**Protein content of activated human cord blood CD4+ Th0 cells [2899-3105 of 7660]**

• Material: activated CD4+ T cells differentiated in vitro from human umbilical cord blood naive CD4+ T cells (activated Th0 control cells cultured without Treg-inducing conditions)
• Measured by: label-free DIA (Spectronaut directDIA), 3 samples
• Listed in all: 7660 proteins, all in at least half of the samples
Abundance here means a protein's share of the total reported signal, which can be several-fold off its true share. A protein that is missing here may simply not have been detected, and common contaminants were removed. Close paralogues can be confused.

TNPO3: 19 ppm; FIS1: 19 ppm; SCAMP4: 19 ppm; SIPA1: 19 ppm; SLU7: 19 ppm; LYPLA2: 19 ppm; NT5DC2: 19 ppm; CRTAP: 19 ppm; GTF3C4: 19 ppm; FECH: 19 ppm.
DRAP1: 19 ppm; SEC16A: 19 ppm; SRI: 19 ppm; C8orf82: 19 ppm; SPIN1: 19 ppm; ELOC: 19 ppm; NIT2: 19 ppm; GTF2H4: 19 ppm; ZNF800: 19 ppm; FAM241B: 19 ppm.
HS2ST1: 19 ppm; PHF8: 19 ppm; S100A6: 19 ppm; CLINT1: 19 ppm; INTS8: 19 ppm; GLOD4: 19 ppm; CCDC61: 19 ppm; INO80E: 19 ppm; SLFN5: 19 ppm; PRKCH: 19 ppm.
STX17: 19 ppm; DCTN2: 19 ppm; FNBP1: 19 ppm; PPP6C: 19 ppm; NCKAP1L: 19 ppm; SLC25A30: 19 ppm; PPOX: 19 ppm; SERPINB9: 19 ppm; ODF2: 19 ppm; PRKRA: 19 ppm.
SMIM7: 19 ppm; ITPR2: 19 ppm; IKZF3: 19 ppm; SPG21: 19 ppm; SEMA4D: 19 ppm; RUSF1: 19 ppm; SQSTM1: 19 ppm; TMF1: 19 ppm; UMPS: 19 ppm; CDCA2: 19 ppm.
MKRN2: 19 ppm; EPS15L1: 19 ppm; SPTY2D1: 19 ppm; ITPR3: 19 ppm; KANSL3: 19 ppm; STX11: 19 ppm; IDI1: 19 ppm; CCDC134: 19 ppm; SLAIN2: 19 ppm; AURKA: 19 ppm.
CLASP1: 19 ppm; TMEM106B: 19 ppm; ZRANB2: 19 ppm; IFITM2: 19 ppm; RAMAC: 19 ppm; GET1: 19 ppm; XPO5: 19 ppm; ZNF280C: 19 ppm; EXOSC8: 19 ppm; RAD23A: 19 ppm.
ISCU: 19 ppm; APOBEC3C: 18 ppm; INTS6: 18 ppm; MCL1: 18 ppm; STAU2: 18 ppm; MED17: 18 ppm; TPD52L2: 18 ppm; CLCN7: 18 ppm; TNFRSF4: 18 ppm; TMEM230: 18 ppm.
ADH5: 18 ppm; SVIP: 18 ppm; GLRX3: 18 ppm; HARS2: 18 ppm; DERL2: 18 ppm; ALDH4A1: 18 ppm; UBE2M: 18 ppm; SLC30A6: 18 ppm; FNBP4: 18 ppm; PDE3B: 18 ppm.
JAML: 18 ppm; GFUS: 18 ppm; MCTS1: 18 ppm; ARMC10: 18 ppm; WDR70: 18 ppm; MAN1A2: 18 ppm; MIS18A: 18 ppm; MLF2: 18 ppm; ZNF592: 18 ppm; PCF11: 18 ppm.
MX2: 18 ppm; EEA1: 18 ppm; C1GALT1: 18 ppm; PURA: 18 ppm; NMI: 18 ppm; DCAF7: 18 ppm; GTPBP6: 18 ppm; EPS15: 18 ppm; ITPRIP: 18 ppm; VAMP2: 18 ppm.
INTS12: 18 ppm; RAB22A: 18 ppm; KIF20B: 18 ppm; ELOB: 18 ppm; TXN: 18 ppm; FYTTD1: 18 ppm; RRAGC: 18 ppm; CNOT9: 18 ppm; L3MBTL2: 18 ppm; NUFIP2: 18 ppm.
ATPAF1: 18 ppm; GRAP2: 18 ppm; RYBP: 18 ppm; ZNF318: 18 ppm; SLC35E1: 18 ppm; YTHDC2: 18 ppm; CENPI: 18 ppm; RNF185: 18 ppm; KDM5A: 18 ppm; MCUB: 18 ppm.
PAFAH1B3: 18 ppm; PIGU: 18 ppm; NLRX1: 18 ppm; DDX3Y: 18 ppm; DHX57: 18 ppm; CERT1: 18 ppm; PXMP4: 18 ppm; PARP16: 18 ppm; CNN2: 18 ppm; CD70: 18 ppm.
LENG8: 18 ppm; UBA2: 18 ppm; MRRF: 18 ppm; SYVN1: 18 ppm; CNOT3: 18 ppm; TIMM17A: 18 ppm; HSPB1: 18 ppm; PFDN1: 18 ppm; TOMM34: 18 ppm; XPO4: 17 ppm.
WDR81: 17 ppm; NAA15: 17 ppm; NSMCE3: 17 ppm; EIF3M: 17 ppm; ALG11: 17 ppm; MAP2K2: 17 ppm; CD69: 17 ppm; TMEM104: 17 ppm; CD109: 17 ppm; CLCC1: 17 ppm.
ETS1: 17 ppm; DDX19A: 17 ppm; CALCOCO2: 17 ppm; PSMB6: 17 ppm; NOSIP: 17 ppm; PARP9: 17 ppm; EDEM3: 17 ppm; DDX55: 17 ppm; NECAP2: 17 ppm; SCFD2: 17 ppm.
NMT1: 17 ppm; GTF3C5: 17 ppm; GBP1: 17 ppm; PELO: 17 ppm; POLD2: 17 ppm; MLKL: 17 ppm; ATP6V1G1: 17 ppm; SPNS1: 17 ppm; BCL2L13: 17 ppm; TBC1D15: 17 ppm.
COA4: 17 ppm; UBE2K: 17 ppm; ENGASE: 17 ppm; CARMIL2: 17 ppm; PPID: 17 ppm; NSUN5P2: 17 ppm; ADA: 17 ppm; SHKBP1: 17 ppm; GLIPR2: 17 ppm; AHR: 17 ppm.
ZNF830: 17 ppm; EIF4G3: 17 ppm; DNAJC17: 17 ppm; CTDNEP1: 17 ppm; B4GALT1: 17 ppm; AGPAT1: 17 ppm; SIKE1: 17 ppm; H6PD: 17 ppm; BRD7: 17 ppm; ITCH: 17 ppm.
PHF20L1: 17 ppm; TRBV28: 17 ppm; TAF2: 17 ppm; GOT1: 17 ppm; HBG1: 17 ppm; GSTP1: 17 ppm; PICALM: 17 ppm.